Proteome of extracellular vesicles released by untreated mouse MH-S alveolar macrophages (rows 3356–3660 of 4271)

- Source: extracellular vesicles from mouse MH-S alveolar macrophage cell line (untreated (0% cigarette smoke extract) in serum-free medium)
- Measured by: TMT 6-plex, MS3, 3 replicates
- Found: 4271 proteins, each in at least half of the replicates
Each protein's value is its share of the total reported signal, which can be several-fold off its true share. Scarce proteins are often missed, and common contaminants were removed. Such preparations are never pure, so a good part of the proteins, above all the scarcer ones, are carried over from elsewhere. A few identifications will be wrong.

| gene | accession | protein | abundance (ppm) |
| --- | --- | --- | --- |
| Nol6 | Q3U5C6 | Nucleolar protein 6 | 25 |
| Lilrb4b | Q61450 | Leukocyte immunoglobulin-like receptor subfamily B member 4B | 25 |
| Tbc1d22a | A0A2R8W718 | TBC1 domain family member 22A | 25 |
| Keap1 | Q9Z2X8 | Kelch-like ECH-associated protein 1 | 25 |
| Mospd2 | B1AU74 | Motile sperm domain-containing protein 2 | 25 |
| Prmt7 | Q922X9 | Protein arginine N-methyltransferase 7 | 25 |
| Casp2 | D6RFN6 | Caspase-2 | 25 |
| Akap8 | Q059U9 | A kinase (PRKA) anchor protein 8 | 25 |
| Cdk2ap1 | F2Z4B3 | Cyclin-dependent kinase 2-associated protein 1 | 25 |
| Med8 | Q9D7W5 | Mediator of RNA polymerase II transcription subunit 8 | 25 |
| Tubgcp3 | Q3TAJ6 | Gamma-tubulin complex component | 25 |
| Sympk | Q80X82 | Symplekin | 25 |
| Nme7 | Q9QXL8 | Nucleoside diphosphate kinase homolog 7 | 25 |
| Dnajb4 | Q9D832 | DnaJ homolog subfamily B member 4 | 25 |
| Cdca5 | Q9CPY3 | Sororin | 25 |
| Ltbr | Q3UK82 | Uncharacterized protein | 25 |
| Xrn1 | F8VQ87 | 5'-3' exoribonuclease 1 | 25 |
| Kctd5 | Q6ZQH5 | MKIAA4250 protein | 25 |
| Dcakd | Q8BHC4 | Dephospho-CoA kinase domain-containing protein | 25 |
| Crot | Q9DC50 | Peroxisomal carnitine O-octanoyltransferase | 25 |
| Mboat7 | Q8CHK3 | Membrane-bound acylglycerophosphatidylinositol O-acyltransferase MBOAT7 | 25 |
| Ifngr1 | P15261 | Interferon gamma receptor 1 | 25 |
| Cdc16 | Q3TI84 | CDC16 cell division cycle 16 homolog (S. cerevisiae), isoform CRA_e | 25 |
| Gng7 | Q61016 | Guanine nucleotide-binding protein G(I)/G(S)/G(O) subunit gamma-7 | 25 |
| Fam136a | Q9CR98 | Protein FAM136A | 25 |
| Ptrh2 | Q8R2Y8 | Peptidyl-tRNA hydrolase 2, mitochondrial | 25 |
| Smcr8 | Q3UMB5 | Guanine nucleotide exchange protein SMCR8 | 24 |
| Ubl5 | E0CYW1 | Ubiquitin-like protein 5 | 24 |
| Cog2 | Q3TAN4 | Uncharacterized protein | 24 |
| Slc25a24 | Q8BMD8 | Mitochondrial adenyl nucleotide antiporter SLC25A24 | 24 |
| Slmap | H7BX64 | Sarcolemmal membrane-associated protein | 24 |
| Myh14 | Q6URW6 | Myosin-14 | 24 |
| Pole | Q9WVF7 | DNA polymerase epsilon catalytic subunit A | 24 |
| Rwdd1 | Q9CQK7 | RWD domain-containing protein 1 | 24 |
| Pip4p2 | Q9CZX7 | Type 2 phosphatidylinositol 4,5-bisphosphate 4-phosphatase | 24 |
| Atp5f1e | P56382 | ATP synthase F(1) complex subunit epsilon, mitochondrial | 24 |
| C3ar1 | O09047 | C3a anaphylatoxin chemotactic receptor | 24 |
| Plaur | Q545X5 | Plasminogen activator, urokinase receptor, isoform CRA_b | 24 |
| Mcrip2 | Q9CQB2 | MAPK regulated corepressor interacting protein 2 | 24 |
| Dnase1l1 | Q9D7J6 | Deoxyribonuclease-1-like 1 | 24 |
| Naa30 | Q8CES0 | N-alpha-acetyltransferase 30 | 24 |
| Dph5 | Q9CWQ0 | Diphthine methyl ester synthase | 24 |
| Ints8 | Q80V86 | Integrator complex subunit 8 | 24 |
| Cdk18 | Q04899 | Cyclin-dependent kinase 18 | 24 |
| Eaf1 | Q9D4C5 | ELL-associated factor 1 | 24 |
| Elof1 | Q545S6 | Transcription elongation factor 1 homolog | 24 |
| Bsn | O88737 | Protein bassoon | 24 |
| Cdk7 | Q03147 | Cyclin-dependent kinase 7 | 24 |
| Zgpat | Q8VDM1 | Zinc finger CCCH-type with G patch domain-containing protein | 24 |
| Rangrf | Q9JIB0 | Ran guanine nucleotide release factor | 24 |
| Micall1 | Q8BGT6 | MICAL-like protein 1 | 24 |
| Lrrc41 | Q8K1C9 | Leucine-rich repeat-containing protein 41 | 24 |
| Bicd2 | Q3TBD4 | Uncharacterized protein | 24 |
| Ttc9c | Q810A3 | Tetratricopeptide repeat protein 9C | 24 |
| Cutc | F8WHX2 | Copper homeostasis protein cutC homolog | 24 |
| Ifi47 | Q99M59 | Interferon gamma inducible protein 47 | 24 |
| Gpsm3 | Q3U1Z5 | G-protein-signaling modulator 3 | 24 |
| Fndc3a | F6TLV3 | Fibronectin type-III domain-containing protein 3A | 24 |
| Ubtd1 | Q91WB7 | Ubiquitin domain-containing protein 1 | 24 |
| Ppp3cb | E0CZ78 | Serine/threonine-protein phosphatase | 24 |
| Rbm15 | Q0VBL3 | RNA-binding protein 15 | 24 |
| Ubap1 | Q3TQY7 | Uncharacterized protein | 24 |
| Rint1 | Q8BZ36 | RAD50-interacting protein 1 | 24 |
| Uckl1 | Q91YL3 | Uridine-cytidine kinase-like 1 | 24 |
| Leng8 | Q8CBY3 | Leukocyte receptor cluster member 8 homolog | 24 |
| Bsdc1 | Q80Y55 | BSD domain-containing protein 1 | 23 |
| Cnpy4 | D3Z0T5 | Protein canopy homolog 4 | 23 |
| Cpox | P36552 | Oxygen-dependent coproporphyrinogen-III oxidase, mitochondrial | 23 |
| Tor3a | Q9ER38 | Torsin-3A | 23 |
| Pik3c2a | Q61194 | Phosphatidylinositol 4-phosphate 3-kinase C2 domain-containing subunit alpha | 23 |
| Naa16 | Q9DBB4 | N-alpha-acetyltransferase 16, NatA auxiliary subunit | 23 |
| Ppp6r1 | B2RUA5 | SAPS domain family, member 1 | 23 |
| Dcun1d5 | A0A1N9M8A6 | DCN1-like protein | 23 |
| Dusp19 | Q9CRR3 | Uncharacterized protein | 23 |
| Tnfrsf9 | A2A888 | Tumor necrosis factor receptor superfamily member 9 | 23 |
| Acox1 | A2A848 | Peroxisomal acyl-coenzyme A oxidase 1 | 23 |
| Cdc27 | Q3UYS3 | Uncharacterized protein | 23 |
| Tab1 | Q8CF89 | TGF-beta-activated kinase 1 and MAP3K7-binding protein 1 | 23 |
| Tlk1 | Q8C0V0 | Serine/threonine-protein kinase tousled-like 1 | 23 |
| Bcl10 | B7ZWE5 | B-cell leukemia/lymphoma 10 | 23 |
| Atp9b | A0A286YCV0 | Phospholipid-transporting ATPase | 23 |
| Fbxo3 | Q9DC63 | F-box only protein 3 | 23 |
| Prkra | Q9WTX2 | Interferon-inducible double-stranded RNA-dependent protein kinase activator A | 23 |
| Rabac1 | Q9Z0S9 | Prenylated Rab acceptor protein 1 | 23 |
| Dhps | Q3TXU5 | Deoxyhypusine synthase | 23 |
| Me2 | Q99KE1 | NAD-dependent malic enzyme, mitochondrial | 23 |
| Nop10 | Q9CQS2 | H/ACA ribonucleoprotein complex subunit 3 | 23 |
| Ylpm1 | D3YWX2 | YLP motif-containing protein 1 | 23 |
| Mocos | Q14CH1 | Molybdenum cofactor sulfurase | 23 |
| Sergef | Q80YD6 | Secretion-regulating guanine nucleotide exchange factor | 23 |
| Sde2 | Q8K1J5 | Splicing regulator SDE2 | 23 |
| Actg1 | Q9QZ83 | Gamma actin-like protein | 23 |
| Dhx35 | Q8K1G9 | DEAH (Asp-Glu-Ala-His) box polypeptide 35 | 23 |
| Surf2 | Q4VAF7 | Surfeit gene 2 | 23 |
| Zbed5 | D3Z5B1 | Zinc finger, BED type-containing 5 | 23 |
| Ppil3 | Q9D6L8 | Peptidyl-prolyl cis-trans isomerase-like 3 | 23 |
| Ddx52 | Q8K301 | Probable ATP-dependent RNA helicase DDX52 | 23 |
| Cdk12 | Q14AX6 | Cyclin-dependent kinase 12 | 23 |
| Unc119b | Q8C4B4 | Protein unc-119 homolog B | 23 |
| Exosc5 | Q3U2K4 | Uncharacterized protein | 23 |
| Dcaf7 | Q3U3H9 | Uncharacterized protein | 23 |
| Rnf123 | Q5XPI3 | E3 ubiquitin-protein ligase RNF123 | 23 |
| Ttc38 | A3KMP2 | Tetratricopeptide repeat protein 38 | 23 |
| Gar1 | D3YZ09 | H/ACA ribonucleoprotein complex subunit | 23 |
| Homer3 | Q99JP6 | Homer protein homolog 3 | 23 |
| Cd99l2 | A2AP74 | CD99 antigen-like protein 2 | 23 |
| Clpp | Q3UGW4 | ATP-dependent Clp protease proteolytic subunit | 23 |
| Q80VY1 | Q80VY1 | HZGJ-like protein | 23 |
| Pdzd11 | Q9CZG9 | PDZ domain-containing protein 11 | 22 |
| Zfp217 | Q3U0X6 | Zinc finger protein 217 | 22 |
| Pik3cg | Q9JHG7 | Phosphatidylinositol 4,5-bisphosphate 3-kinase catalytic subunit gamma isoform | 22 |
| Clcn3 | Q8K4W8 | Chloride channel protein | 22 |
| Pdcd2 | A0A0R4J0N5 | Programmed cell death 2, isoform CRA_b | 22 |
| Dph1 | Q5NCQ5 | 2-(3-amino-3-carboxypropyl)histidine synthase subunit 1 | 22 |
| St14 | P56677 | Suppressor of tumorigenicity 14 protein homolog | 22 |
| Pdlim2 | Q8R1G6 | PDZ and LIM domain protein 2 | 22 |
| Chka | O54804 | Choline kinase alpha | 22 |
| Cdc34 | A0A1W2P7U1 | Ubiquitin-conjugating enzyme E2 R1 | 22 |
| Stam | Q3TQ49 | Signal transducing adaptor molecule (SH3 domain and ITAM motif) 1, isoform CRA_b | 22 |
| Scn10a | A0A0R5RP34 | Sodium channel protein | 22 |
| Acot8 | Q3U965 | Acyl-CoA thioesterase 8, isoform CRA_c | 22 |
| Glrx5 | A0A1Y7VN70 | Glutaredoxin-related protein 5, mitochondrial | 22 |
| Sugp1 | Q8CH02 | SURP and G-patch domain-containing protein 1 | 22 |
| Heatr1 | Q3V1X6 | Uncharacterized protein | 22 |
| Tipin | Q91WA1 | TIMELESS-interacting protein | 22 |
| Pcf11 | G3X9Z4 | Pre-mRNA cleavage complex 2 protein Pcf11 | 22 |
| Ntpcr | Q9CQA9 | Cancer-related nucleoside-triphosphatase homolog | 22 |
| Erc2 | Q3TRG3 | Uncharacterized protein | 22 |
| Cd109 | A6MDD3 | CD109 antigen | 22 |
| Rasa1 | E9PYG6 | RAS p21 protein activator 1 | 22 |
| Ddx10 | Q8CFS2 | RNA helicase | 22 |
| Atp6v0a2 | P15920 | V-type proton ATPase 116 kDa subunit a 2 | 22 |
| Casp4 | P70343 | Caspase-4 | 22 |
| Gtf3c2 | Q3UU56 | Predicted gene 29609 | 22 |
| Mcam | Q8R2Y2 | Cell surface glycoprotein MUC18 | 22 |
| Rad1 | Q9QWZ1 | Cell cycle checkpoint protein RAD1 | 22 |
| Fmnl3 | Q6ZPF4 | Formin-like protein 3 | 22 |
| Inpp5b | Q8K337 | Type II inositol 1,4,5-trisphosphate 5-phosphatase | 22 |
| Rab11fip1 | A0A1B0GRJ0 | Rab11 family-interacting protein 1 | 22 |
| Dnase2a | D3Z512 | Deoxyribonuclease II alpha | 22 |
| Tor1aip1 | Q921T2 | Torsin-1A-interacting protein 1 | 22 |
| Ascc3 | E9PZJ8 | Activating signal cointegrator 1 complex subunit 3 | 22 |
| Rabgef1 | Q9JM13 | Rab5 GDP/GTP exchange factor | 22 |
| Prkce | P16054 | Protein kinase C epsilon type | 21 |
| Cd300ld3 | Q6SJQ5 | CMRF35-like molecule 3 | 21 |
| Def6 | Q8C2K1 | Differentially expressed in FDCP 6 | 21 |
| Nup88 | Q5QNU0 | Nucleoporin 88, isoform CRA_b | 21 |
| Kif1b | A2AH75 | Kinesin family member 1B, isoform CRA_a | 21 |
| Gpbp1l1 | Q6NZP2 | Vasculin-like protein 1 | 21 |
| Apobec3 | E2D6P1 | Apolipoprotein B editing complex 3 | 21 |
| Tubgcp2 | Q3TIB7 | Gamma-tubulin complex component | 21 |
| Ifit2 | Q6GTM0 | Ifit2 protein | 21 |
| Fam177a1 | Q8BR63 | Protein FAM177A1 | 21 |
| Aldh3a1 | P47739 | Aldehyde dehydrogenase, dimeric NADP-preferring | 21 |
| Tsc22d1 | H3BLI9 | TSC22 domain family protein 1 | 21 |
| Sipa1l1 | Q8C0T5 | Signal-induced proliferation-associated 1-like protein 1 | 21 |
| Rcor1 | A0A140T8R7 | REST corepressor 1 | 21 |
| Scamp5 | Q9JKD3 | Secretory carrier-associated membrane protein 5 | 21 |
| Fbxl20 | Q9CZV8 | F-box/LRR-repeat protein 20 | 21 |
| Sqrdl | Q3UDS4 | Sulfide:quinone oxidoreductase, mitochondrial | 21 |
| Malt1 | Q2TBA3 | Mucosa-associated lymphoid tissue lymphoma translocation protein 1 homolog | 21 |
| Vsir | Q9D659 | V-type immunoglobulin domain-containing suppressor of T-cell activation | 21 |
| Prpf38a | B2RTE3 | Pre-mRNA-splicing factor 38A | 21 |
| Bmp2k | Q91Z96 | BMP-2-inducible protein kinase | 21 |
| Car12 | Q8K2J1 | Car12 protein | 21 |
| Srek1 | A0A1B0GSB4 | Splicing regulatory glutamine/lysine-rich protein 1 | 21 |
| Zadh2 | A0A494BB38 | Prostaglandin reductase-3 | 21 |
| Ranbp9 | P69566 | Ran-binding protein 9 | 21 |
| Fuca1 | Q99LJ1 | Tissue alpha-L-fucosidase | 21 |
| Irgm2 | A0A140LIF8 | Immunity-related GTPase family M protein 2 | 21 |
| Kif5a | P33175 | Kinesin heavy chain isoform 5A | 21 |
| Khdc4 | Q3TCX3 | KH homology domain-containing protein 4 | 21 |
| Brca1 | Q9Z1D2 | Breast cancer type 1 susceptibility protein homolog | 21 |
| H2-M3 | Q31166 | MHC integral membrane protein M3 | 21 |
| Il1rn | Q8CGA1 | Interleukin-1 | 21 |
| Faim | A0A087WRH2 | Fas apoptotic inhibitory molecule 1 | 21 |
| Ythdf2 | Q91YT7 | YTH domain-containing family protein 2 | 21 |
| Mgat2 | Q3TXN3 | Uncharacterized protein | 21 |
| Pdcl3 | Q8BVF2 | Phosducin-like protein 3 | 21 |
| Cybc1 | Q3TYS2 | Cytochrome b-245 chaperone 1 | 21 |
| Lrrc8a | Q80WG5 | Volume-regulated anion channel subunit LRRC8A | 21 |
| Commd9 | Q8K2Q0 | COMM domain-containing protein 9 | 21 |
| Camsap1 | A0A0A0MQE5 | Calmodulin-regulated spectrin-associated protein 1 | 21 |
| Spg11 | Q3UHA3 | Spatacsin | 20 |
| Atad3a | Q925I1 | ATPase family AAA domain-containing protein 3A | 20 |
| Insr | M4TKR7 | Tyrosine-protein kinase receptor | 20 |
| Htatsf1 | Q8BGC0 | 17S U2 SnRNP complex component HTATSF1 | 20 |
| Cenpc | P49452 | Centromere protein C | 20 |
| Fam20c | Q5MJS3 | Extracellular serine/threonine protein kinase FAM20C | 20 |
| Mecr | Q9DCS3 | Enoyl-[acyl-carrier-protein] reductase, mitochondrial | 20 |
| Lgals8 | A8DIL0 | Galectin | 20 |
| Ubr5 | E9Q2H1 | E3 ubiquitin-protein ligase UBR5 | 20 |
| Pdzd8 | B9EJ80 | PDZ domain-containing protein 8 | 20 |
| Max | P28574 | Protein max | 20 |
| Abi2 | P62484 | Abl interactor 2 | 20 |
| Rbm14-rbm4 | F7BGR7 | Predicted gene 21992 | 20 |
| Cog3 | Q8CI04 | Conserved oligomeric Golgi complex subunit 3 | 20 |
| Agps | A2AL50 | Alkylglycerone-phosphate synthase | 20 |
| Bptf | E9Q6A7 | Bromodomain PHD finger transcription factor | 20 |
| Rbms1 | E9PZ21 | RNA-binding motif, single-stranded-interacting protein 1 | 20 |
| Zmiz1 | Q6P1E1 | Zinc finger MIZ domain-containing protein 1 | 20 |
| Pggt1b | A0A494BA07 | Geranylgeranyl transferase type-1 subunit beta | 20 |
| Acp2 | Q3UZN1 | Uncharacterized protein | 20 |
| Hnrnph3 | D3Z3N4 | Heterogeneous nuclear ribonucleoprotein H3 | 20 |
| Saal1 | G1UCX4 | Synoviocyte proliferation-associated in collagen-induced arthritis 1 | 20 |
| Sash1 | P59808 | SAM and SH3 domain-containing protein 1 | 20 |
| Naxd | Q9CZ42 | ATP-dependent (S)-NAD(P)H-hydrate dehydratase | 20 |
| Anapc7 | D3YU58 | Anaphase-promoting complex subunit 7 | 20 |
| Tor1a | Q9ER39 | Torsin-1A | 20 |
| Kti12 | Q9D1R2 | Protein KTI12 homolog | 20 |
| Pgm5 | Q8BZF8 | Phosphoglucomutase-like protein 5 | 20 |
| Rpp38 | A2AJG0 | Ribonuclease P protein subunit p38 | 20 |
| Rgs14 | P97492 | Regulator of G-protein signaling 14 | 20 |
| Glyr1 | D3YYT1 | Putative oxidoreductase GLYR1 | 20 |
| Foxk1 | P42128 | Forkhead box protein K1 | 20 |
| Spcs2 | Q9CYN2 | Signal peptidase complex subunit 2 | 20 |
| Actr3b | Q641P0 | Actin-related protein 3B | 20 |
| Antxr1 | Q9CZ52 | Anthrax toxin receptor 1 | 20 |
| Bloc1s1 | O55102 | Biogenesis of lysosome-related organelles complex 1 subunit 1 | 20 |
| Tex2 | B1ATR2 | Testis-expressed protein 2 | 20 |
| Trim32 | Q8CH72 | E3 ubiquitin-protein ligase TRIM32 | 20 |
| Cdk9 | Q99J95 | Cyclin-dependent kinase 9 | 19 |
| Dhrs1 | Q99L04 | Dehydrogenase/reductase SDR family member 1 | 19 |
| Ostm1 | Q8BGT0 | Osteopetrosis-associated transmembrane protein 1 | 19 |
| Ccdc75 | Q8CEZ8 | G-patch domain-containing protein | 19 |
| Polr2d | Q9D7M8 | DNA-directed RNA polymerase II subunit RPB4 | 19 |
| 2700062C07Rik | Q5XFZ0 | UPF0711 protein C18orf21 homolog | 19 |
| Abca7 | E9Q6G4 | ATP-binding cassette sub-family A member 7 | 19 |
| Tmem33 | Q9CWD1 | Uncharacterized protein | 19 |
| Tap1 | Q3TBA3 | Antigen peptide transporter 1 | 19 |
| Dgkz | A2AHJ7 | Diacylglycerol kinase | 19 |
| Cog1 | Q5DTY3 | MKIAA1381 protein | 19 |
| Sdsl | Q8R238 | Serine dehydratase-like | 19 |
| Pofut1 | Q3UXG7 | GDP-fucose protein O-fucosyltransferase 1 | 19 |
| Parp3 | Q3ULW8 | Protein mono-ADP-ribosyltransferase PARP3 | 19 |
| Prorsd1 | Q9D820 | Prolyl-tRNA synthetase associated domain-containing protein 1 | 19 |
| Trip11 | B2RY51 | Thyroid hormone receptor interactor 11 | 19 |
| Bad | Q61337 | Bcl2-associated agonist of cell death | 19 |
| Dcaf11 | Q91VU6 | DDB1- and CUL4-associated factor 11 | 19 |
| Serinc3 | Q3TWZ3 | Uncharacterized protein | 19 |
| Pcyox1l | Q8C7K6 | Prenylcysteine oxidase 1-like | 19 |
| Ripk2 | P58801 | Receptor-interacting serine/threonine-protein kinase 2 | 19 |
| Gtf3c4 | E9Q2B0 | General transcription factor 3C polypeptide 4 | 19 |
| Lage3 | J3JS94 | EKC/KEOPS complex subunit Lage3 | 19 |
| Limd2 | Q8BGB5 | LIM domain-containing protein 2 | 19 |
| Snx15 | D3Z479 | Sorting nexin-15 | 19 |
| Lyst | G5E8Q0 | Lysosomal trafficking regulator, isoform CRA_a | 19 |
| Spout1 | Q3UHX9 | 28S rRNA (uridine-N(3))-methyltransferase | 19 |
| D2Ertd750e | A3KGG8 | Small kinetochore-associated protein | 19 |
| Nhp2 | Q9CRB2 | H/ACA ribonucleoprotein complex subunit 2 | 19 |
| Csnk1e | Q3TYE1 | Casein kinase I isoform epsilon | 19 |
| Bola1 | Q9D8S9 | BolA-like protein 1 | 19 |
| Pum2 | Q3TQ29 | Pumilio homolog 2 | 19 |
| Prkca | Q4VA93 | Protein kinase C | 19 |
| Chid1 | Q922Q9 | Chitinase domain-containing protein 1 | 19 |
| Dpf2 | F8WIP7 | Zinc finger protein ubi-d4 | 19 |
| Plcd3 | Q8K2J0 | 1-phosphatidylinositol 4,5-bisphosphate phosphodiesterase delta-3 | 19 |
| Ak4 | Q9WUR9 | Adenylate kinase 4, mitochondrial | 19 |
| Clp1 | Q99LI9 | Polyribonucleotide 5'-hydroxyl-kinase Clp1 | 19 |
| Slu7 | Q8BHJ9 | Pre-mRNA-splicing factor SLU7 | 19 |
| Mta1 | M1VMF6 | Metastasis-associated protein MTA1 isoform 9 | 19 |
| Plk1 | Q3UG81 | Serine/threonine-protein kinase PLK | 19 |
| Hsd17b11 | Q9EQ06 | Estradiol 17-beta-dehydrogenase 11 | 19 |
| Gbp1 | Q01514 | Guanylate-binding protein 1 | 19 |
| Uevld | Q3U1V6 | Ubiquitin-conjugating enzyme E2 variant 3 | 19 |
| Slc29a1 | Q3UJY1 | Uncharacterized protein | 18 |
| Themis2 | Q91YX0 | Protein THEMIS2 | 18 |
| Akap11 | E9Q777 | A kinase (PRKA) anchor protein 11 | 18 |
| Plscr3 | Q3T9B7 | Phospholipid scramblase | 18 |
| Wdfy3 | A0A1D5RLV7 | WD repeat and FYVE domain-containing protein 3 | 18 |
| Cisd1 | Q91WS0 | CDGSH iron-sulfur domain-containing protein 1 | 18 |
| Pianp | A0A0N4SVY3 | PILR alpha-associated neural protein | 18 |
| Rab12 | A2CG35 | Ras-related protein Rab-12 | 18 |
| Mtx2 | Q2M4G1 | Metaxin 2 | 18 |
| Rab7b | Q8VEA8 | Ras-related protein Rab-7b | 18 |
| Ptpn18 | Q3V441 | Tyrosine-protein phosphatase non-receptor type 18 | 18 |
| Setd1a | E9PYH6 | Histone-lysine N-methyltransferase SETD1A | 18 |
| Pten | A0A024QYR9 | Mitochondrial PTENalpha | 18 |
| Yrdc | Q3U5F4 | Threonylcarbamoyl-AMP synthase | 18 |
| Mapk10 | Q80W81 | Mitogen-activated protein kinase | 18 |
| Folr1 | E9PYD9 | Folate receptor alpha | 18 |
| Ptpn1 | Q3TB93 | Uncharacterized protein | 18 |
| Tmem30a | Q8VEK0 | Cell cycle control protein 50A | 18 |
| Pml | A0A068EW80 | Promyelocytic leukemia | 18 |
| Itga6 | Q61739 | Integrin alpha-6 | 18 |
| Aif1 | A1E2H8 | Ionized calcium binding adapter molecule 1 | 18 |
| Mrfap1 | Q9CQL7 | MORF4 family-associated protein 1 | 18 |
| Fbxl18 | A4VCH8 | Fbxl18 protein | 18 |
| Elp6 | Q8BK75 | Elongator complex protein 6 | 18 |
| Sting1 | Q3TBT3 | Stimulator of interferon genes protein | 18 |
| Zfyve19 | Q4KL52 | Abscission/NoCut checkpoint regulator | 18 |
| Aar2 | Q8C161 | Uncharacterized protein | 18 |
| Cth | Q8VCN5 | Cystathionine gamma-lyase | 18 |
| Dtx3l | I6L9G8 | Dtx3l protein | 18 |
| Cyb5r1 | G3UZG6 | Cytochrome b5 reductase 1, isoform CRA_a | 18 |
| Timm44 | O35857 | Mitochondrial import inner membrane translocase subunit TIM44 | 18 |
| Custos | Q3UY34 | Protein CUSTOS | 18 |
| Lin54 | Q571G4 | Protein lin-54 homolog | 18 |
| Nrbp1 | Q3TCW5 | Uncharacterized protein | 18 |
| Pdhb | Q9D051 | Pyruvate dehydrogenase E1 component subunit beta, mitochondrial | 18 |
| Ermp1 | Q3UVK0 | Endoplasmic reticulum metallopeptidase 1 | 18 |
| Vhl | Q3TTE7 | von Hippel-Lindau syndrome homolog, isoform CRA_a | 18 |
| Yy1 | Q00899 | Transcriptional repressor protein YY1 | 18 |
| Melk | Q3TU15 | Non-specific serine/threonine protein kinase | 18 |
| Diap3 | Q0VGT1 | Diaphanous homolog 3 (Drosophila) | 17 |